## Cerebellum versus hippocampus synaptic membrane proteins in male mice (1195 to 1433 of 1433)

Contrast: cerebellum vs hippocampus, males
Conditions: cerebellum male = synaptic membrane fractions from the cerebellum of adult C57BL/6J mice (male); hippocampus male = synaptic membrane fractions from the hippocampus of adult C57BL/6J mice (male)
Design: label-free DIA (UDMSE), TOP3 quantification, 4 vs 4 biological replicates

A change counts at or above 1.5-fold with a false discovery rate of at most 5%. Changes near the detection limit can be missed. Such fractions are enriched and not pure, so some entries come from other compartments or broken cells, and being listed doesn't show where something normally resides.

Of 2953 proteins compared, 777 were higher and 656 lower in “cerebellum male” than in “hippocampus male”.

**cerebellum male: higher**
S100a1 (Protein S100-A1) [P56565]: 1.7×, 4/4 agree, q=0.002; Pgp (Glycerol-3-phosphate phosphatase) [Q8CHP8]: 1.7×, 4/4 agree, q=0.001; Ddx5 (Probable ATP-dependent RNA helicase DDX5) [Q61656]: 1.7×, 4/4 agree, q=0.0001; Mical3 ([F-actin]-monooxygenase MICAL3) [Q8CJ19]: 1.7×, 4/4 agree, q=0.0008; Ptms (Parathymosin) [Q9D0J8]: 1.7×, 4/4 agree, q=0.002; Tomm7 (Mitochondrial import receptor subunit TOM7 homolog) [Q9D173]: 1.7×, 4/4 agree, q=0.01; Wdr7 (WD repeat-containing protein 7) [Q920I9]: 1.7×, 4/4 agree, q=9e-05; Plxnb2 (Plexin-B2) [B2RXS4]: 1.7×, 4/4 agree, q=0.0005; Rp2 (Protein XRP2) [Q9EPK2]: 1.7×, 4/4 agree, q=0.001; Hsd17b4 (Peroxisomal multifunctional enzyme type 2) [P51660]: 1.7×, 4/4 agree, q=0.0001; Adss1 (Adenylosuccinate synthetase isozyme 1) [P28650]: 1.7×, 4/4 agree, q=0.02; Cct3 (T-complex protein 1 subunit gamma) [P80318]: 1.7×, 4/4 agree, q=0.0002; Myh14 (Myosin-14) [Q6URW6]: 1.7×, 4/4 agree, q=0.002; Cds2 (Phosphatidate cytidylyltransferase 2) [Q99L43]: 1.7×, 4/4 agree, q=0.002; Aldoc (Fructose-bisphosphate aldolase C) [P05063]: 1.7×, 4/4 agree, q=2e-05; Rph3a (Rabphilin-3A) [P47708]: 1.7×, 4/4 agree, q=4e-05; Cplx2 (Complexin-2) [P84086]: 1.7×, 4/4 agree, q=0.005; Fam98b (Protein FAM98B) [Q80VD1]: 1.7×, 4/4 agree, q=0.001; Ephb2 (Ephrin type-B receptor 2) [P54763]: 1.7×, 4/4 agree, q=0.0003; Etfb (Electron transfer flavoprotein subunit beta) [Q9DCW4]: 1.7×, 4/4 agree, q=0.0003; Sv2c (Synaptic vesicle glycoprotein 2C) [Q69ZS6]: 1.7×, 3/3 agree, q=0.01; H2bc4 (Histone H2B type 1-C/E/G) [Q6ZWY9]: 1.7×, 4/4 agree, q=0.0006; Spock2 (Testican-2) [Q9ER58]: 1.7×, 4/4 agree, q=0.004; Khsrp (Far upstream element-binding protein 2) [Q3U0V1]: 1.7×, 4/4 agree, q=0.02; Pcbp2 (Poly(rC)-binding protein 2) [Q61990]: 1.7×, 4/4 agree, q=0.002; Sarnp (SAP domain-containing ribonucleoprotein) [Q9D1J3]: 1.7×, 4/4 agree, q=0.002; Ybx1 (Y-box-binding protein 1) [P62960]: 1.7×, 4/4 agree, q=0.003; Myo6 (Unconventional myosin-VI) [Q64331]: 1.7×, 4/4 agree, q=0.0001.
Pals2 (Protein PALS2) [Q9JLB0]: 1.7×, 4/4 agree, q=0.0002; Sparcl1 (SPARC-like protein 1) [P70663]: 1.7×, 4/4 agree, q=0.0005; Dnajc5 (DnaJ homolog subfamily C member 5) [P60904]: 1.7×, 4/4 agree, q=0.005; Hacd3 (Very-long-chain (3R)-3-hydroxyacyl-CoA dehydratase 3) [Q8K2C9]: 1.7×, 4/4 agree, q=0.003; Chd4 (Chromodomain-helicase-DNA-binding protein 4) [Q6PDQ2]: 1.7×, 4/4 agree, q=0.008; Kiaa0513 (Uncharacterized protein KIAA0513) [Q8R0A7]: 1.7×, 4/4 agree, q=0.004; Strn3 (Striatin-3) [Q9ERG2]: 1.7×, 4/4 agree, q=0.001; Psmd12 (26S proteasome non-ATPase regulatory subunit 12) [Q9D8W5]: 1.7×, 4/4 agree, q=0.005; Gnl1 (Guanine nucleotide-binding protein-like 1) [P36916]: 1.7×, 4/4 agree, q=0.01; Ruvbl2 (RuvB-like 2) [Q9WTM5]: 1.7×, 4/4 agree, q=0.002; Dip2b (Disco-interacting protein 2 homolog B) [Q3UH60]: 1.7×, 4/4 agree, q=0.003; Heatr5b (HEAT repeat-containing protein 5B) [Q8C547]: 1.7×, 4/4 agree, q=0.004; Copg2 (Coatomer subunit gamma-2) [Q9QXK3]: 1.7×, 4/4 agree, q=0.01; Srrm2 (Serine/arginine repetitive matrix protein 2) [Q8BTI8]: 1.7×, 4/4 agree, q=0.003; Stim1 (Stromal interaction molecule 1) [P70302]: 1.7×, 4/4 agree, q=0.0001; Ywhaq (14-3-3 protein theta) [P68254]: 1.6×, 4/4 agree, q=0.0002; Rack1 (Small ribosomal subunit protein RACK1) [P68040]: 1.6×, 4/4 agree, q=0.009; Trim3 (Tripartite motif-containing protein 3) [Q9R1R2]: 1.6×, 4/4 agree, q=0.001; Abcb7 (Iron-sulfur clusters transporter ABCB7, mitochondrial) [Q61102]: 1.6×, 4/4 agree, q=0.0004; Xpnpep1 (Xaa-Pro aminopeptidase 1) [Q6P1B1]: 1.6×, 4/4 agree, q=0.004; Nlgn2 (Neuroligin-2) [Q69ZK9]: 1.6×, 4/4 agree, q=0.0006; Rab3c (Ras-related protein Rab-3C) [P62823]: 1.6×, 4/4 agree, q=0.04; Rps12 (Small ribosomal subunit protein eS12) [P63323]: 1.6×, 4/4 agree, q=0.002; Brsk2 (Serine/threonine-protein kinase BRSK2) [Q69Z98]: 1.6×, 4/4 agree, q=0.008; Rps28 (Small ribosomal subunit protein eS28) [P62858]: 1.6×, 4/4 agree, q=0.02; Fis1 (Mitochondrial fission 1 protein) [Q9CQ92]: 1.6×, 4/4 agree, q=0.004; Psat1 (Phosphoserine aminotransferase) [Q99K85]: 1.6×, 4/4 agree, q=0.001; Dynll2 (Dynein light chain 2, cytoplasmic) [Q9D0M5]: 1.6×, 4/4 agree, q=0.001.
Hnrnph1 (Heterogeneous nuclear ribonucleoprotein H) [O35737]: 1.6×, 4/4 agree, q=0.009; Nploc4 (Nuclear protein localization protein 4 homolog) [P60670]: 1.6×, 4/4 agree, q=0.004; Wasf3 (Actin-binding protein WASF3) [Q8VHI6]: 1.6×, 4/4 agree, q=0.008; Limch1 (LIM and calponin homology domains-containing protein 1) [Q3UH68]: 1.6×, 4/4 agree, q=0.003; Sdr39u1 (Epimerase family protein SDR39U1) [Q5M8N4]: 1.6×, 4/4 agree, q=0.003; Tm9sf2 (Transmembrane 9 superfamily member 2) [P58021]: 1.6×, 4/4 agree, q=0.02; Mblac2 (Acyl-coenzyme A thioesterase MBLAC2) [Q8BL86]: 1.6×, 4/4 agree, q=0.0005; Nampt (Nicotinamide phosphoribosyltransferase) [Q99KQ4]: 1.6×, 4/4 agree, q=0.002; Pdcd6ip (Programmed cell death 6-interacting protein) [Q9WU78]: 1.6×, 4/4 agree, q=0.001; Rims2 (Regulating synaptic membrane exocytosis protein 2) [Q9EQZ7]: 1.6×, 4/4 agree, q=0.0001; Gabrb2 (Gamma-aminobutyric acid receptor subunit beta-2) [P63137]: 1.6×, 4/4 agree, q=3e-05; Pabpc1 (Polyadenylate-binding protein 1) [P29341]: 1.6×, 4/4 agree, q=0.001; Myh8 (Myosin-8) [P13542]: 1.6×, 4/4 agree, q=0.03; Cat (Catalase) [P24270]: 1.6×, 4/4 agree, q=0.0009; Kcnq5 (Potassium voltage-gated channel subfamily KQT member 5) [Q9JK45]: 1.6×, 4/4 agree, q=0.008; Erlin2 (Erlin-2) [Q8BFZ9]: 1.6×, 4/4 agree, q=0.002; Dtna (Dystrobrevin alpha) [Q9D2N4]: 1.6×, 4/4 agree, q=0.001; Dpysl4 (Dihydropyrimidinase-related protein 4) [O35098]: 1.6×, 4/4 agree, q=0.0001; Sh3glb2 (Endophilin-B2) [Q8R3V5]: 1.6×, 4/4 agree, q=0.0002; Mapre3 (Microtubule-associated protein RP/EB family member 3) [Q6PER3]: 1.6×, 4/4 agree, q=0.002; Dip2a (Disco-interacting protein 2 homolog A) [Q8BWT5]: 1.6×, 4/4 agree, q=0.008; Copb2 (Coatomer subunit beta') [O55029]: 1.6×, 4/4 agree, q=0.05; Dnm1l (Dynamin-1-like protein) [Q8K1M6]: 1.6×, 4/4 agree, q=5e-05; Shmt2 (Serine hydroxymethyltransferase, mitochondrial) [Q9CZN7]: 1.6×, 4/4 agree, q=0.004; Hsdl2 (Hydroxysteroid dehydrogenase-like protein 2) [Q2TPA8]: 1.6×, 4/4 agree, q=0.004; Vsnl1 (Visinin-like protein 1) [P62761]: 1.6×, 4/4 agree, q=0.0004; Pgam1 (Phosphoglycerate mutase 1) [Q9DBJ1]: 1.6×, 4/4 agree, q=0.0003; Fahd2a (Oxaloacetate tautomerase Fahd2a, mitochondrial) [Q3TC72]: 1.6×, 4/4 agree, q=0.03.
Snx6 (Sorting nexin-6) [Q6P8X1]: 1.6×, 4/4 agree, q=0.005; Rps17 (Small ribosomal subunit protein eS17) [P63276]: 1.6×, 4/4 agree, q=0.001; Lap3 (Cytosol aminopeptidase) [Q9CPY7]: 1.6×, 4/4 agree, q=0.0007; Rdx (Radixin) [P26043]: 1.6×, 4/4 agree, q=0.0007; Smc1a (Structural maintenance of chromosomes protein 1A) [Q9CU62]: 1.6×, 4/4 agree, q=0.0005; Sncb (Beta-synuclein) [Q91ZZ3]: 1.6×, 4/4 agree, q=0.02; Hdac6 (Protein deacetylase HDAC6) [Q9Z2V5]: 1.6×, 4/4 agree, q=0.001; Me1 (NADP-dependent malic enzyme) [P06801]: 1.6×, 4/4 agree, q=0.001; Myh10 (Myosin-10) [Q61879]: 1.6×, 4/4 agree, q=9e-05; Dpysl5 (Dihydropyrimidinase-related protein 5) [Q9EQF6]: 1.6×, 4/4 agree, q=0.01; Snta1 (Alpha-1-syntrophin) [Q61234]: 1.6×, 4/4 agree, q=0.008; Mccc2 (Methylcrotonoyl-CoA carboxylase beta chain, mitochondrial) [Q3ULD5]: 1.6×, 4/4 agree, q=0.0003; Farsa (Phenylalanine--tRNA ligase alpha subunit) [Q8C0C7]: 1.6×, 4/4 agree, q=0.009; Svil (Supervillin) [Q8K4L3]: 1.6×, 4/4 agree, q=0.03; Cbr1 (Carbonyl reductase [NADPH] 1) [P48758]: 1.6×, 4/4 agree, q=0.001; Bub3 (Mitotic checkpoint protein BUB3) [Q9WVA3]: 1.6×, 4/4 agree, q=0.003; Mog (Myelin-oligodendrocyte glycoprotein) [Q61885]: 1.6×, 4/4 agree, q=0.01; Hepacam (Hepatic and glial cell adhesion molecule) [Q640R3]: 1.6×, 4/4 agree, q=2e-05; Gnb4 (Guanine nucleotide-binding protein subunit beta-4) [P29387]: 1.6×, 4/4 agree, q=0.0008; Mapk3 (Mitogen-activated protein kinase 3) [Q63844]: 1.6×, 4/4 agree, q=0.002; Cfap36 (Cilia- and flagella-associated protein 36) [Q8C6E0]: 1.6×, 4/4 agree, q=0.01; Ldhb (L-lactate dehydrogenase B chain) [P16125]: 1.6×, 4/4 agree, q=0.0001; Spg11 (Spatacsin) [Q3UHA3]: 1.6×, 4/4 agree, q=0.01; Pdxp (Chronophin) [P60487]: 1.6×, 4/4 agree, q=0.007; Tst (Thiosulfate sulfurtransferase) [P52196]: 1.6×, 4/4 agree, q=0.002; Rmdn2 (Regulator of microtubule dynamics protein 2) [Q8BSE0]: 1.5×, 4/4 agree, q=0.005; Rtcb (RNA-splicing ligase RtcB homolog) [Q99LF4]: 1.5×, 4/4 agree, q=0.009; Cul3 (Cullin-3) [Q9JLV5]: 1.5×, 4/4 agree, q=0.01.
Traf3 (TNF receptor-associated factor 3) [Q60803]: 1.5×, 4/4 agree, q=0.0007; Bltp3b (Bridge-like lipid transfer protein family member 3B) [A2RSJ4]: 1.5×, 4/4 agree, q=0.003; Rras (Ras-related protein R-Ras) [P10833]: 1.5×, 4/4 agree, q=0.01; Cpt1a (Carnitine O-palmitoyltransferase 1, liver isoform) [P97742]: 1.5×, 4/4 agree, q=0.003; H4c1 (Histone H4) [P62806]: 1.5×, 4/4 agree, q=0.0001; Psma4 (Proteasome subunit alpha type-4) [Q9R1P0]: 1.5×, 4/4 agree, q=0.003; Ahcy (Adenosylhomocysteinase) [P50247]: 1.5×, 4/4 agree, q=0.001; Rpl27 (Large ribosomal subunit protein eL27) [P61358]: 1.5×, 4/4 agree, q=0.01; Slc25a25 (Mitochondrial adenyl nucleotide antiporter SLC25A25) [A2ASZ8]: 1.5×, 4/4 agree, q=0.01; Kif21a (Kinesin-like protein KIF21A) [Q9QXL2]: 1.5×, 4/4 agree, q=0.005; Eif2s3x (Eukaryotic translation initiation factor 2 subunit 3, X-linked) [Q9Z0N1]: 1.5×, 4/4 agree, q=0.002; Fam131b (Protein FAM131B) [Q3TY60]: 1.5×, 4/4 agree, q=0.005; Ube2l3 (Ubiquitin-conjugating enzyme E2 L3) [P68037]: 1.5×, 4/4 agree, q=0.01; Eif3a (Eukaryotic translation initiation factor 3 subunit A) [P23116]: 1.5×, 4/4 agree, q=0.003; Dnajb4 (DnaJ homolog subfamily B member 4) [Q9D832]: 1.5×, 4/4 agree, q=0.01; Acot7 (Cytosolic acyl coenzyme A thioester hydrolase) [Q91V12]: 1.5×, 4/4 agree, q=0.001; Dync1li2 (Cytoplasmic dynein 1 light intermediate chain 2) [Q6PDL0]: 1.5×, 4/4 agree, q=0.0004; Psmd4 (26S proteasome non-ATPase regulatory subunit 4) [O35226]: 1.5×, 4/4 agree, q=0.007; Vcp (Transitional endoplasmic reticulum ATPase) [Q01853]: 1.5×, 4/4 agree, q=0.0002; Pkm (Pyruvate kinase PKM) [P52480]: 1.5×, 4/4 agree, q=0.0002; Cops7a (COP9 signalosome complex subunit 7a) [Q9CZ04]: 1.5×, 4/4 agree, q=0.03; Mthfd1 (C-1-tetrahydrofolate synthase, cytoplasmic) [Q922D8]: 1.5×, 4/4 agree, q=0.0004; Fsd1 (Fibronectin type III and SPRY domain-containing protein 1) [Q7TPM6]: 1.5×, 4/4 agree, q=0.03; Add3 (Gamma-adducin) [Q9QYB5]: 1.5×, 4/4 agree, q=0.0003; Magi2 (Membrane-associated guanylate kinase, WW and PDZ domain-containing protein 2) [Q9WVQ1]: 1.5×, 4/4 agree, q=0.01; Tmem65 (Transmembrane protein 65) [Q4VAE3]: 1.5×, 4/4 agree, q=0.02; Rnf17 (RING finger protein 17) [Q99MV7]: 1.5×, 4/4 agree, q=0.009; Endog (Endonuclease G, mitochondrial) [O08600]: 1.5×, 4/4 agree, q=0.04.
Ywhae (14-3-3 protein epsilon) [P62259]: 1.5×, 4/4 agree, q=2e-05; Adcy1 (Adenylate cyclase type 1) [O88444]: 1.5×, 4/4 agree, q=0.01; Prdx2 (Peroxiredoxin-2) [Q61171]: 1.5×, 4/4 agree, q=0.0001; Ldha (L-lactate dehydrogenase A chain) [P06151]: 1.5×, 4/4 agree, q=0.0004; Nop56 (Nucleolar protein 56) [Q9D6Z1]: 1.5×, 4/4 agree, q=0.03; Npepps (Puromycin-sensitive aminopeptidase) [Q11011]: 1.5×, 4/4 agree, q=0.02; Sec31a (Protein transport protein Sec31A) [Q3UPL0]: 1.5×, 4/4 agree, q=0.005; Trim2 (Tripartite motif-containing protein 2) [Q9ESN6]: 1.5×, 4/4 agree, q=0.001; Ccdc88b (Coiled-coil domain-containing protein 88B) [Q4QRL3]: 1.5×, 4/4 agree, q=0.01; Rhoa (Transforming protein RhoA) [Q9QUI0]: 1.5×, 4/4 agree, q=7e-05; Alyref (THO complex subunit 4) [O08583]: 1.5×, 4/4 agree, q=0.001; Pcmt1 (Protein-L-isoaspartate(D-aspartate) O-methyltransferase) [P23506]: 1.5×, 4/4 agree, q=0.01; Dbt (Lipoamide acyltransferase component of branched-chain alpha-keto acid dehydrogenase complex, mitochondrial) [P53395]: 1.5×, 4/4 agree, q=0.01; Sccpdh (Saccharopine dehydrogenase-like oxidoreductase) [Q8R127]: 1.5×, 4/4 agree, q=0.02.

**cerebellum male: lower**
Miga2 (Mitoguardin 2) [Q8BK03]: 1.6×, 4/4 agree, q=0.006; Slc25a19 (Mitochondrial thiamine pyrophosphate carrier) [Q9DAM5]: 1.6×, 4/4 agree, q=0.01; Timm10 (Mitochondrial import inner membrane translocase subunit Tim10) [P62073]: 1.6×, 4/4 agree, q=0.04; Mtcl2 (Microtubule cross-linking factor 2) [E1U8D0]: 1.6×, 4/4 agree, q=0.0006; Myo7a (Unconventional myosin-VIIa) [P97479]: 1.6×, 4/4 agree, q=0.0002; Ttc3 (E3 ubiquitin-protein ligase TTC3) [O88196]: 1.6×, 4/4 agree, q=0.008; Slc1a2 (Excitatory amino acid transporter 2) [P43006]: 1.6×, 4/4 agree, q=1e-05; Med12 (Mediator of RNA polymerase II transcription subunit 12) [A2AGH6]: 1.6×, 4/4 agree, q=0.0003; L1cam (Neural cell adhesion molecule L1) [P11627]: 1.6×, 4/4 agree, q=3e-05; Gpd2 (Glycerol-3-phosphate dehydrogenase, mitochondrial) [Q64521]: 1.6×, 4/4 agree, q=7e-06; Cftr (Cystic fibrosis transmembrane conductance regulator) [P26361]: 1.6×, 4/4 agree, q=0.002; Pdia4 (Protein disulfide-isomerase A4) [P08003]: 1.6×, 4/4 agree, q=0.0006; Mrpl21 (Large ribosomal subunit protein bL21m) [Q9D1N9]: 1.6×, 4/4 agree, q=0.02; Gabrg2 (Gamma-aminobutyric acid receptor subunit gamma-2) [P22723]: 1.6×, 4/4 agree, q=0.02; Abhd10 (Palmitoyl-protein thioesterase ABHD10, mitochondrial) [Q6PE15]: 1.6×, 4/4 agree, q=0.004; Epb41l2 (Band 4.1-like protein 2) [O70318]: 1.6×, 4/4 agree, q=0.002; Ptprz1 (Receptor-type tyrosine-protein phosphatase zeta) [B9EKR1]: 1.6×, 4/4 agree, q=2e-05; Ipo5 (Importin-5) [Q8BKC5]: 1.6×, 4/4 agree, q=0.02.
Gnb2 (Guanine nucleotide-binding protein G(I)/G(S)/G(T) subunit beta-2) [P62880]: 1.6×, 4/4 agree, q=0.0009; Gsk3b (Glycogen synthase kinase-3 beta) [Q9WV60]: 1.6×, 4/4 agree, q=0.0004; Vwf (von Willebrand factor) [Q8CIZ8]: 1.6×, 4/4 agree, q=0.005; Ppp6r1 (Serine/threonine-protein phosphatase 6 regulatory subunit 1) [Q7TSI3]: 1.6×, 4/4 agree, q=0.002; Nbea (Neurobeachin) [Q9EPN1]: 1.6×, 4/4 agree, q=0.001; Ajm1 (Apical junction component 1 homolog) [A2AJA9]: 1.6×, 4/4 agree, q=0.0006; Acsl3 (Fatty acid CoA ligase Acsl3) [Q9CZW4]: 1.6×, 4/4 agree, q=0.0003; Sptbn1 (Spectrin beta chain, non-erythrocytic 1) [Q62261]: 1.6×, 4/4 agree, q=2e-05; Slc9a7 (Sodium/hydrogen exchanger 7) [Q8BLV3]: 1.6×, 4/4 agree, q=0.02; Hyou1 (Hypoxia up-regulated protein 1) [Q9JKR6]: 1.6×, 4/4 agree, q=0.0006; Tmem11 (Transmembrane protein 11, mitochondrial) [Q8BK08]: 1.6×, 4/4 agree, q=0.007; Ctnnd1 (Catenin delta-1) [P30999]: 1.6×, 4/4 agree, q=0.0002; Mrpl9 (Large ribosomal subunit protein bL9m) [Q99N94]: 1.6×, 4/4 agree, q=0.001; Arhgap1 (Rho GTPase-activating protein 1) [Q5FWK3]: 1.6×, 4/4 agree, q=0.003; Cyria (CYFIP-related Rac1 interactor A) [Q8BHZ0]: 1.6×, 4/4 agree, q=0.03; Arfgap3 (ADP-ribosylation factor GTPase-activating protein 3) [Q9D8S3]: 1.6×, 4/4 agree, q=0.03; Ctnna2 (Catenin alpha-2) [Q61301]: 1.6×, 4/4 agree, q=1e-05; Syn1 (Synapsin-1) [O88935]: 1.6×, 4/4 agree, q=2e-05.
Map1b (Microtubule-associated protein 1B) [P14873]: 1.6×, 4/4 agree, q=0.0001; Akap9 (A-kinase anchor protein 9) [Q70FJ1]: 1.6×, 4/4 agree, q=0.0001; Rab8b (Ras-related protein Rab-8B) [P61028]: 1.6×, 4/4 agree, q=0.0002; Smap1 (Stromal membrane-associated protein 1) [Q91VZ6]: 1.6×, 4/4 agree, q=0.003; Chmp4b (Charged multivesicular body protein 4b) [Q9D8B3]: 1.6×, 4/4 agree, q=0.004; Prkce (Protein kinase C epsilon type) [P16054]: 1.6×, 4/4 agree, q=0.004; Slc6a1 (Sodium- and chloride-dependent GABA transporter 1) [P31648]: 1.6×, 4/4 agree, q=0.05; Dmxl1 (DmX-like protein 1) [Q6PNC0]: 1.6×, 4/4 agree, q=0.008; Gnai1 (Guanine nucleotide-binding protein G(i) subunit alpha-1) [B2RSH2]: 1.6×, 4/4 agree, q=0.0001; Slc25a46 (Mitochondrial outer membrane protein SLC25A46) [Q9CQS4]: 1.6×, 4/4 agree, q=0.004; Slc25a22 (Mitochondrial glutamate carrier 1) [Q9D6M3]: 1.6×, 4/4 agree, q=0.0002; Pclo (Protein piccolo) [Q9QYX7]: 1.6×, 4/4 agree, q=0.0003; Palm (Paralemmin-1) [Q9Z0P4]: 1.6×, 4/4 agree, q=0.02; Hsdl1 (Inactive hydroxysteroid dehydrogenase-like protein 1) [Q8BTX9]: 1.6×, 4/4 agree, q=0.0009; Dock1 (Dedicator of cytokinesis protein 1) [Q8BUR4]: 1.6×, 4/4 agree, q=0.002; Arhgef9 (Rho guanine nucleotide exchange factor 9) [Q3UTH8]: 1.6×, 4/4 agree, q=0.01; Aldoa (Fructose-bisphosphate aldolase A) [P05064]: 1.6×, 4/4 agree, q=1e-05; Pdhx (Pyruvate dehydrogenase protein X component, mitochondrial) [Q8BKZ9]: 1.5×, 4/4 agree, q=0.0001.
Gsk3a (Glycogen synthase kinase-3 alpha) [Q2NL51]: 1.5×, 4/4 agree, q=0.0003; Ralgapb (Ral GTPase-activating protein subunit beta) [Q8BQZ4]: 1.5×, 3/3 agree, q=0.02; Hk2 (Hexokinase-2) [O08528]: 1.5×, 4/4 agree, q=0.02; Chchd6 (MICOS complex subunit Mic25) [Q91VN4]: 1.5×, 4/4 agree, q=0.003; Acot9 (Acyl-coenzyme A thioesterase 9, mitochondrial) [Q9R0X4]: 1.5×, 4/4 agree, q=0.01; Astn2 (Astrotactin-2) [Q80Z10]: 1.5×, 4/4 agree, q=0.005; Pex5 (Peroxisomal targeting signal 1 receptor) [O09012]: 1.5×, 4/4 agree, q=0.01; Tmod2 (Tropomodulin-2) [Q9JKK7]: 1.5×, 4/4 agree, q=4e-05; Ptk2 (Focal adhesion kinase 1) [P34152]: 1.5×, 4/4 agree, q=0.005; Dnah3 (Dynein axonemal heavy chain 3) [Q8BW94]: 1.5×, 4/4 agree, q=0.0005; Capza2 (F-actin-capping protein subunit alpha-2) [P47754]: 1.5×, 4/4 agree, q=0.0003; Rpl4 (Large ribosomal subunit protein uL4) [Q9D8E6]: 1.5×, 4/4 agree, q=0.001; Tubb1 (Tubulin beta-1 chain) [A2AQ07]: 1.5×, 3/3 agree, q=0.04; Rmnd1 (Required for meiotic nuclear division protein 1 homolog) [Q8CI78]: 1.5×, 4/4 agree, q=0.02; Bsn (Protein bassoon) [O88737]: 1.5×, 4/4 agree, q=7e-05; Ogt (UDP-N-acetylglucosamine--peptide N-acetylglucosaminyltransferase 110 kDa subunit) [Q8CGY8]: 1.5×, 4/4 agree, q=0.0004; Nin (Ninein) [Q61043]: 1.5×, 4/4 agree, q=0.0008; Capzb (F-actin-capping protein subunit beta) [P47757]: 1.5×, 4/4 agree, q=0.0002.
Nsf (Vesicle-fusing ATPase) [P46460]: 1.5×, 4/4 agree, q=1e-05; Cask (Peripheral plasma membrane protein CASK) [O70589]: 1.5×, 4/4 agree, q=0.002; Letm1 (Mitochondrial proton/calcium exchanger protein) [Q9Z2I0]: 1.5×, 4/4 agree, q=4e-05; Ncln (BOS complex subunit NCLN) [Q8VCM8]: 1.5×, 4/4 agree, q=0.02; Dicer1 (Endoribonuclease Dicer) [Q8R418]: 1.5×, 4/4 agree, q=0.01; Hspa1a (Heat shock 70 kDa protein 1A) [Q61696]: 1.5×, 4/4 agree, q=0.01; Brsk1 (Serine/threonine-protein kinase BRSK1) [Q5RJI5]: 1.5×, 4/4 agree, q=0.004; Hk1 (Hexokinase-1) [P17710]: 1.5×, 4/4 agree, q=1e-05; Cnr1 (Cannabinoid receptor 1) [P47746]: 1.5×, 4/4 agree, q=0.007; Rbmx (RNA-binding motif protein, X chromosome) [Q9WV02]: 1.5×, 4/4 agree, q=0.05; Add1 (Alpha-adducin) [Q9QYC0]: 1.5×, 4/4 agree, q=3e-05; Sptan1 (Spectrin alpha chain, non-erythrocytic 1) [P16546]: 1.5×, 4/4 agree, q=2e-05; Atp6v1f (V-type proton ATPase subunit F) [Q9D1K2]: 1.5×, 4/4 agree, q=0.04.